# PF3D7_1212000 (Glutathione peroxidase) in Plasmodium falciparum

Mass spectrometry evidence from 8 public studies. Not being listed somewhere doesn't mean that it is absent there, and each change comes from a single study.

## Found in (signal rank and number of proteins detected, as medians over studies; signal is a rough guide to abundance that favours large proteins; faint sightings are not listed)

* gametocytes	rank 240 of 4300 (1 study)
* asexual blood stage (Plasmodium falciparum with Homo sapiens)	rank 510 of 5900 (1 study)
* cultured cells (Plasmodium falciparum with Homo sapiens)	rank 370 of 2500 (1 study)
* stage V gametocytes	rank 430 of 2300 (1 study)
* cultured cells	rank 640 of 3800 (2 studies, 490 to 790)

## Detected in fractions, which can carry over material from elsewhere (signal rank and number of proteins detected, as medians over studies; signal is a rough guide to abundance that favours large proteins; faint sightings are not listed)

* gametocytes, 35-45% sucrose fraction	rank 230 of 1700 (1 study)
* gametocytes, 25-35% sucrose fraction	rank 270 of 1600 (1 study)
* gametocytes, 45-60% sucrose fraction	rank 330 of 1700 (1 study)

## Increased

* Plasmodium falciparum gametocytes in cultured human red blood cells | GD1 knockout vs wild type, day 3 | 1.6-fold (n=5)
* Plasmodium falciparum gametocytes in cultured human red blood cells | GD1 knockout vs wild type, day 5 | 1.8-fold (n=5)

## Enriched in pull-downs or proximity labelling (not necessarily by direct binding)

* probe pull-downs from saponin-freed Plasmodium falciparum 3D7 blood-stage parasites | probe 1590 pull-down vs DMSO control | 3.7-fold (n=3)
* streptavidin pull-downs from Plasmodium falciparum 3D7-iGP stage III gametocytes grown in human erythrocytes | SPM3-BirA*-GFP pull-down vs parental control pull-down | 2.6-fold (n=3)